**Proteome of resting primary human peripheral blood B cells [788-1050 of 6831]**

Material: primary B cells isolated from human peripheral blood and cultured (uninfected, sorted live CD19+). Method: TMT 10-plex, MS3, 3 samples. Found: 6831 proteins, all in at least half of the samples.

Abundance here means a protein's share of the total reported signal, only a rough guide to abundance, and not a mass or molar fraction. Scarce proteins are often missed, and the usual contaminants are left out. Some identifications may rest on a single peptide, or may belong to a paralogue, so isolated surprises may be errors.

| Rank | Symbol | Name | Share (ppm) |
| --- | --- | --- | --- |
| 788 | FAM120A | Constitutive coactivator of PPAR-gamma-like protein 1 | 300 |
| 789 | PLAA | Phospholipase A-2-activating protein | 300 |
| 790 | SF1 | Splicing factor 1 | 300 |
| 791 | MYO1E | Unconventional myosin-Ie | 300 |
| 792 | MBD1 | Methyl-CpG-binding domain protein 1 | 300 |
| 793 | ANP32A | Acidic leucine-rich nuclear phosphoprotein 32 family member A | 300 |
| 794 | RPL21 | Large ribosomal subunit protein eL21 | 300 |
| 795 | RFTN1 | Raftlin | 300 |
| 796 | GPATCH8 | G patch domain-containing protein 8 | 300 |
| 797 | ANXA11 | Annexin A11 | 300 |
| 798 | CHCHD3 | MICOS complex subunit MIC19 | 300 |
| 799 | RUVBL1 | RuvB-like 1 | 300 |
| 800 | DNAJB1 | DnaJ homolog subfamily B member 1 | 300 |
| 801 | NBAS | NBAS subunit of NRZ tethering complex | 300 |
| 802 | MDC1 | Mediator of DNA damage checkpoint protein 1 | 300 |
| 803 | SETD2 | Histone-lysine N-methyltransferase SETD2 | 300 |
| 804 | EIF3E | Eukaryotic translation initiation factor 3 subunit E | 300 |
| 805 | CHMP4B | Charged multivesicular body protein 4b | 300 |
| 806 | GSN | Gelsolin | 300 |
| 807 | XRN2 | 5'-3' exoribonuclease 2 | 300 |
| 808 | ABCF1 | ATP-binding cassette sub-family F member 1 | 300 |
| 809 | MDN1 | Midasin | 300 |
| 810 | ETFB | Electron transfer flavoprotein subunit beta | 300 |
| 811 | RPS18 | Small ribosomal subunit protein uS13 | 300 |
| 812 | PLS3 | Plastin-3 | 300 |
| 813 | CTR9 | RNA polymerase-associated protein CTR9 homolog | 290 |
| 814 | EIF4A2 | Eukaryotic initiation factor 4A-II | 290 |
| 815 | ARID1B | AT-rich interactive domain-containing protein 1B | 290 |
| 816 | EIF5B | Eukaryotic translation initiation factor 5B | 290 |
| 817 | ANKRD44 | Serine/threonine-protein phosphatase 6 regulatory ankyrin repeat subunit B | 290 |
| 818 | GAK | Cyclin-G-associated kinase | 290 |
| 819 | MS4A1 | B-lymphocyte antigen CD20 | 290 |
| 820 | MBD4 | Methyl-CpG-binding domain protein 4 | 290 |
| 821 | EML2 | Echinoderm microtubule-associated protein-like 2 | 290 |
| 822 | RPS6 | Small ribosomal subunit protein eS6 | 290 |
| 823 | ATP1A1 | Sodium/potassium-transporting ATPase subunit alpha-1 | 290 |
| 824 | BLNK | B-cell linker protein | 290 |
| 825 | PIP4K2B | Phosphatidylinositol 5-phosphate 4-kinase type-2 beta | 290 |
| 826 | DCPS | m7GpppX diphosphatase | 290 |
| 827 | GRK6 | G protein-coupled receptor kinase 6 | 290 |
| 828 | VDAC2 | Non-selective voltage-gated ion channel VDAC2 | 290 |
| 829 | CEP350 | Centrosome-associated protein 350 | 290 |
| 830 | PRKACB | cAMP-dependent protein kinase catalytic subunit beta | 290 |
| 831 | RBM26 | RNA-binding protein 26 | 290 |
| 832 | SNRPD2 | Small nuclear ribonucleoprotein Sm D2 | 290 |
| 833 | FH | Fumarate hydratase, mitochondrial | 290 |
| 834 | ARHGEF6 | Rho guanine nucleotide exchange factor 6 | 290 |
| 835 | RPL28 | Large ribosomal subunit protein eL28 | 290 |
| 836 | LDHA | L-lactate dehydrogenase A chain | 290 |
| 837 | ZHX2 | Zinc fingers and homeoboxes protein 2 | 290 |
| 838 | AP2B1 | AP-2 complex subunit beta | 290 |
| 839 | DDX19B | ATP-dependent RNA helicase DDX19B | 290 |
| 840 | STK39 | STE20/SPS1-related proline-alanine-rich protein kinase | 290 |
| 841 | EPS15L1 | Epidermal growth factor receptor substrate 15-like 1 | 290 |
| 842 | NUP133 | Nuclear pore complex protein Nup133 | 290 |
| 843 | WDR11 | WD repeat-containing protein 11 | 290 |
| 844 | PDAP1 | 28 kDa heat- and acid-stable phosphoprotein | 290 |
| 845 | CSE1L | Exportin-2 | 290 |
| 846 | NCKAP1L | Nck-associated protein 1-like | 290 |
| 847 | RPL31 | Large ribosomal subunit protein eL31 | 290 |
| 848 | EEF1G | Elongation factor 1-gamma | 290 |
| 849 | HSDL2 | Hydroxysteroid dehydrogenase-like protein 2 | 290 |
| 850 | HADH | Hydroxyacyl-coenzyme A dehydrogenase, mitochondrial | 290 |
| 851 | UNK | RING finger protein unkempt homolog | 290 |
| 852 | SRPK2 | SRSF protein kinase 2 | 280 |
| 853 | SAP18 | Histone deacetylase complex subunit SAP18 | 280 |
| 854 | PSMC3 | 26S proteasome regulatory subunit 6A | 280 |
| 855 | TPP2 | Tripeptidyl-peptidase 2 | 280 |
| 856 | WAS | Actin nucleation-promoting factor WAS | 280 |
| 857 | CPT2 | Carnitine O-palmitoyltransferase 2, mitochondrial | 280 |
| 858 | ACAA2 | 3-ketoacyl-CoA thiolase, mitochondrial | 280 |
| 859 | CORO7 | Coronin-7 | 280 |
| 860 | CMAS | N-acylneuraminate cytidylyltransferase | 280 |
| 861 | HNRNPA0 | Heterogeneous nuclear ribonucleoprotein A0 | 280 |
| 862 | RPL7 | Large ribosomal subunit protein uL30 | 280 |
| 863 | HMGN2 | Non-histone chromosomal protein HMG-17 | 280 |
| 864 | HAGH | Hydroxyacylglutathione hydrolase, mitochondrial | 280 |
| 865 | CRIP1 | Cysteine-rich protein 1 | 280 |
| 866 | CDC40 | Pre-mRNA-processing factor 17 | 280 |
| 867 | ECHDC1 | Ethylmalonyl-CoA decarboxylase | 280 |
| 868 | ATXN2L | Ataxin-2-like protein | 280 |
| 869 | RPS6KA3 | Ribosomal protein S6 kinase alpha-3 | 280 |
| 870 | NDUFA10 | NADH dehydrogenase [ubiquinone] 1 alpha subcomplex subunit 10, mitochondrial | 280 |
| 871 | NDUFV1 | NADH dehydrogenase [ubiquinone] flavoprotein 1, mitochondrial | 280 |
| 872 | DCK | Deoxycytidine kinase | 280 |
| 873 | ATP6V1E1 | V-type proton ATPase subunit E 1 | 280 |
| 874 | DNMT1 | DNA (cytosine-5)-methyltransferase 1 | 280 |
| 875 | PTPN1 | Tyrosine-protein phosphatase non-receptor type 1 | 280 |
| 876 | TLN2 | Talin-2 | 280 |
| 877 | CWC22 | Pre-mRNA-splicing factor CWC22 homolog | 280 |
| 878 | COX5B | Cytochrome c oxidase subunit 5B, mitochondrial | 280 |
| 879 | ACADM | Medium-chain specific acyl-CoA dehydrogenase, mitochondrial | 280 |
| 880 | SNX29 | Sorting nexin-29 | 280 |
| 881 | DNAJC13 | DnaJ homolog subfamily C member 13 | 280 |
| 882 | IKZF3 | Zinc finger protein Aiolos | 280 |
| 883 | ELOA | Elongin-A | 280 |
| 884 | DNM1L | Dynamin-1-like protein | 280 |
| 885 | RPL26 | Large ribosomal subunit protein uL24 | 280 |
| 886 | XRN1 | 5'-3' exoribonuclease 1 | 280 |
| 887 | OGA | Protein O-GlcNAcase | 280 |
| 888 | VWA8 | von Willebrand factor A domain-containing protein 8 | 280 |
| 889 | AFTPH | Aftiphilin | 280 |
| 890 | EIF4A3 | Eukaryotic initiation factor 4A-III | 280 |
| 891 | UTP20 | Small subunit processome component 20 homolog | 280 |
| 892 | AGO4 | Protein argonaute-4 | 280 |
| 893 | BIRC6 | Dual E2 ubiquitin-conjugating enzyme/E3 ubiquitin-protein ligase BIRC6 | 280 |
| 894 | DYNC1LI1 | Cytoplasmic dynein 1 light intermediate chain 1 | 280 |
| 895 | SUCLA2 | Succinate--CoA ligase [ADP-forming] subunit beta, mitochondrial | 270 |
| 896 | RBM10 | RNA-binding protein 10 | 270 |
| 897 | AGK | Acylglycerol kinase, mitochondrial | 270 |
| 898 | AP3D1 | AP-3 complex subunit delta-1 | 270 |
| 899 | RABL6 | Rab-like protein 6 | 270 |
| 900 | PGAM1 | Phosphoglycerate mutase 1 | 270 |
| 901 | FTSJ3 | pre-rRNA 2'-O-ribose RNA methyltransferase FTSJ3 | 270 |
| 902 | PIN4 | Peptidyl-prolyl cis-trans isomerase NIMA-interacting 4 | 270 |
| 903 | RPL10 | Large ribosomal subunit protein uL16 | 270 |
| 904 | RPS11 | Small ribosomal subunit protein uS17 | 270 |
| 905 | LPXN | Leupaxin | 270 |
| 906 | UPF1 | Regulator of nonsense transcripts 1 | 270 |
| 907 | AQR | RNA helicase aquarius | 270 |
| 908 | RPL14 | Large ribosomal subunit protein eL14 | 270 |
| 909 | PPP3CA | Protein phosphatase 3 catalytic subunit alpha | 270 |
| 910 | ACADVL | Very long-chain specific acyl-CoA dehydrogenase, mitochondrial | 270 |
| 911 | CDK13 | Cyclin-dependent kinase 13 | 270 |
| 912 | STK4 | Serine/threonine-protein kinase 4 | 270 |
| 913 | PRKAR2A | cAMP-dependent protein kinase type II-alpha regulatory subunit | 270 |
| 914 | SRP9 | Signal recognition particle 9 kDa protein | 270 |
| 915 | TARS1 | Threonine--tRNA ligase 1, cytoplasmic | 270 |
| 916 | HNRNPH2 | Heterogeneous nuclear ribonucleoprotein H2 | 270 |
| 917 | AP1M1 | AP-1 complex subunit mu-1 | 270 |
| 918 | TCF20 | Transcription factor 20 | 270 |
| 919 | PLEKHO1 | Pleckstrin homology domain-containing family O member 1 | 270 |
| 920 | FKBP4 | Peptidyl-prolyl cis-trans isomerase FKBP4 | 270 |
| 921 | NME2 | Nucleoside diphosphate kinase B | 270 |
| 922 | SACM1L | Phosphatidylinositol-3-phosphatase SAC1 | 270 |
| 923 | CLTB | Clathrin light chain B | 270 |
| 924 | ABR | Active breakpoint cluster region-related protein | 270 |
| 925 | ACO1 | Cytoplasmic aconitate hydratase | 270 |
| 926 | XPC | DNA repair protein complementing XP-C cells | 270 |
| 927 | RSL1D1 | Ribosomal L1 domain-containing protein 1 | 270 |
| 928 | NCOR1 | Nuclear receptor corepressor 1 | 270 |
| 929 | GSTO1 | Glutathione S-transferase omega-1 | 270 |
| 930 | PPP1R10 | Serine/threonine-protein phosphatase 1 regulatory subunit 10 | 270 |
| 931 | CDC37 | Hsp90 co-chaperone Cdc37 | 270 |
| 932 | BUB3 | Mitotic checkpoint protein BUB3 | 270 |
| 933 | IARS2 | Isoleucine--tRNA ligase, mitochondrial | 270 |
| 934 | ARID4B | AT-rich interactive domain-containing protein 4B | 270 |
| 935 | WASHC5 | WASH complex subunit 5 | 270 |
| 936 | PANK4 | 4'-phosphopantetheine phosphatase | 270 |
| 937 | BBX | HMG box transcription factor BBX | 270 |
| 938 | PRKCE | Protein kinase C epsilon type | 270 |
| 939 | AMPD2 | AMP deaminase 2 | 270 |
| 940 | ZC3H18 | Zinc finger CCCH domain-containing protein 18 | 270 |
| 941 | HDLBP | Vigilin | 270 |
| 942 | DIABLO | Diablo IAP-binding mitochondrial protein | 270 |
| 943 | EIF4G3 | Eukaryotic translation initiation factor 4 gamma 3 | 270 |
| 944 | CTNNBL1 | Beta-catenin-like protein 1 | 270 |
| 945 | CLASP2 | CLIP-associating protein 2 | 270 |
| 946 | CLIC4 | Chloride intracellular channel protein 4 | 270 |
| 947 | SHMT2 | Serine hydroxymethyltransferase, mitochondrial | 260 |
| 948 | SERPINB9 | Serpin B9 | 260 |
| 949 | PIK3CD | Phosphatidylinositol 4,5-bisphosphate 3-kinase catalytic subunit delta isoform | 260 |
| 950 | EFL1 | Elongation factor-like GTPase 1 | 260 |
| 951 | TCEAL5 | Transcription elongation factor A protein-like 5 | 260 |
| 952 | DDX5 | Probable ATP-dependent RNA helicase DDX5 | 260 |
| 953 | PSMA4 | Proteasome subunit alpha type-4 | 260 |
| 954 | IRAG2 | Inositol 1,4,5-triphosphate receptor associated 2 | 260 |
| 955 | GBP4 | Guanylate-binding protein 4 | 260 |
| 956 | SPAG9 | C-Jun-amino-terminal kinase-interacting protein 4 | 260 |
| 957 | ETFA | Electron transfer flavoprotein subunit alpha, mitochondrial | 260 |
| 958 | NAT10 | RNA cytidine acetyltransferase | 260 |
| 959 | MIA2 | Melanoma inhibitory activity protein 2 | 260 |
| 960 | MAP2K2 | Dual specificity mitogen-activated protein kinase kinase 2 | 260 |
| 961 | PCM1 | Pericentriolar material 1 protein | 260 |
| 962 | LARP1 | La-related protein 1 | 260 |
| 963 | PRKAA1 | 5'-AMP-activated protein kinase catalytic subunit alpha-1 | 260 |
| 964 | RASSF2 | Ras association domain-containing protein 2 | 260 |
| 965 | EBNA1BP2 | Probable rRNA-processing protein EBP2 | 260 |
| 966 | SEPT2 | Septin-2 | 260 |
| 967 | ZNF512B | Zinc finger protein 512B | 260 |
| 968 | RPS5 | Small ribosomal subunit protein uS7 | 260 |
| 969 | FAM114A2 | Protein FAM114A2 | 260 |
| 970 | SMARCC1 | SWI/SNF complex subunit SMARCC1 | 260 |
| 971 | CDC73 | Parafibromin | 260 |
| 972 | CUL2 | Cullin-2 | 260 |
| 973 | CHMP1A | Charged multivesicular body protein 1a | 260 |
| 974 | ELMO2 | Engulfment and cell motility protein 2 | 260 |
| 975 | GTF3C4 | General transcription factor 3C polypeptide 4 | 260 |
| 976 | RPRD2 | Regulation of nuclear pre-mRNA domain-containing protein 2 | 260 |
| 977 | SP3 | Transcription factor Sp3 | 260 |
| 978 | ESD | S-formylglutathione hydrolase | 260 |
| 979 | CUL4A | Cullin-4A | 260 |
| 980 | DCTN3 | Dynactin subunit 3 | 260 |
| 981 | BRD3 | Bromodomain-containing protein 3 | 260 |
| 982 | MYO5A | Unconventional myosin-Va | 260 |
| 983 | IRAK4 | Interleukin-1 receptor-associated kinase 4 | 260 |
| 984 | TRAPPC8 | Trafficking protein particle complex subunit 8 | 260 |
| 985 | TERF2IP | Telomeric repeat-binding factor 2-interacting protein 1 | 260 |
| 986 | VPS18 | Vacuolar protein sorting-associated protein 18 homolog | 260 |
| 987 | UIMC1 | BRCA1-A complex subunit RAP80 | 260 |
| 988 | PPP1R21 | Protein phosphatase 1 regulatory subunit 21 | 260 |
| 989 | RBM25 | RNA-binding protein 25 | 260 |
| 990 | ASH2L | Set1/Ash2 histone methyltransferase complex subunit ASH2 | 260 |
| 991 | TPD52L2 | Tumor protein D54 | 260 |
| 992 | CAPNS1 | Calpain small subunit 1 | 260 |
| 993 | BCL7A | B-cell CLL/lymphoma 7 protein family member A | 260 |
| 994 | CCDC91 | Coiled-coil domain-containing protein 91 | 260 |
| 995 | CAD | Multifunctional protein CAD | 260 |
| 996 | NCF1 | Neutrophil cytosol factor 1 | 260 |
| 997 | MRE11 | Double-strand break repair protein MRE11 | 260 |
| 998 | CGGBP1 | CGG triplet repeat-binding protein 1 | 250 |
| 999 | BMS1 | Ribosome biogenesis protein BMS1 homolog | 250 |
| 1000 | ACTN1 | Alpha-actinin-1 | 250 |
| 1001 | RAP1GDS1 | Rap1 GTPase-GDP dissociation stimulator 1 | 250 |
| 1002 | FNIP1 | Folliculin-interacting protein 1 | 250 |
| 1003 | TRMT1L | tRNA (guanine(27)-N(2))-dimethyltransferase | 250 |
| 1004 | PRDX6 | Peroxiredoxin-6 | 250 |
| 1005 | MTOR | Serine/threonine-protein kinase mTOR | 250 |
| 1006 | PUF60 | Poly(U)-binding-splicing factor PUF60 | 250 |
| 1007 | GARS1 | Glycine--tRNA ligase | 250 |
| 1008 | SH3KBP1 | SH3 domain-containing kinase-binding protein 1 | 250 |
| 1009 | PNKP | Bifunctional polynucleotide phosphatase/kinase | 250 |
| 1010 | NELFA | Negative elongation factor A | 250 |
| 1011 | CARS1 | Cysteine--tRNA ligase, cytoplasmic | 250 |
| 1012 | VPS8 | Vacuolar protein sorting-associated protein 8 homolog | 250 |
| 1013 | SLC25A1 | Tricarboxylate transport protein, mitochondrial | 250 |
| 1014 | EFTUD2 | 116 kDa U5 small nuclear ribonucleoprotein component | 250 |
| 1015 | PURA | Transcriptional activator protein Pur-alpha | 250 |
| 1016 | CCDC88B | Coiled-coil domain-containing protein 88B | 250 |
| 1017 | GNB4 | Guanine nucleotide-binding protein subunit beta-4 | 250 |
| 1018 | MTAP | S-methyl-5'-thioadenosine phosphorylase | 250 |
| 1019 | MAZ | Myc-associated zinc finger protein | 250 |
| 1020 | GALM | Galactose mutarotase | 250 |
| 1021 | PSMD6 | 26S proteasome non-ATPase regulatory subunit 6 | 250 |
| 1022 | SMG1 | Serine/threonine-protein kinase SMG1 | 250 |
| 1023 | PNP | Purine nucleoside phosphorylase | 250 |
| 1024 | PAK2 | Serine/threonine-protein kinase PAK 2 | 250 |
| 1025 | NIN | Ninein | 250 |
| 1026 | USO1 | General vesicular transport factor p115 | 250 |
| 1027 | AHCY | Adenosylhomocysteinase | 250 |
| 1028 | PCIF1 | mRNA (2'-O-methyladenosine-N(6)-)-methyltransferase | 250 |
| 1029 | PITPNB | Phosphatidylinositol transfer protein beta isoform | 250 |
| 1030 | RABEP2 | Rab GTPase-binding effector protein 2 | 250 |
| 1031 | RBM12 | RNA-binding protein 12 | 250 |
| 1032 | SRSF2 | Serine/arginine-rich splicing factor 2 | 250 |
| 1033 | PRPF31 | U4/U6 small nuclear ribonucleoprotein Prp31 | 250 |
| 1034 | SRSF3 | Serine/arginine-rich splicing factor 3 | 250 |
| 1035 | PRDM2 | PR domain zinc finger protein 2 | 250 |
| 1036 | SPCS2 | Signal peptidase complex subunit 2 | 250 |
| 1037 | SUN2 | SUN domain-containing protein 2 | 250 |
| 1038 | C9orf78 | Splicing factor C9orf78 | 250 |
| 1039 | DDX24 | ATP-dependent RNA helicase DDX24 | 250 |
| 1040 | THOC5 | THO complex subunit 5 | 250 |
| 1041 | NOC3L | Nucleolar complex protein 3 homolog | 250 |
| 1042 | STAG1 | Cohesin subunit SA-1 | 250 |
| 1043 | GMFG | Glia maturation factor gamma | 250 |
| 1044 | RPS25 | Small ribosomal subunit protein eS25 | 250 |
| 1045 | PHB1 | Prohibitin 1 | 250 |
| 1046 | HNRNPDL | Heterogeneous nuclear ribonucleoprotein D-like | 250 |
| 1047 | WTAP | Pre-mRNA-splicing regulator WTAP | 250 |
| 1048 | OLA1 | Obg-like ATPase 1 | 250 |
| 1049 | NUP205 | Nuclear pore complex protein Nup205 | 240 |
| 1050 | CELF2 | CUGBP Elav-like family member 2 | 240 |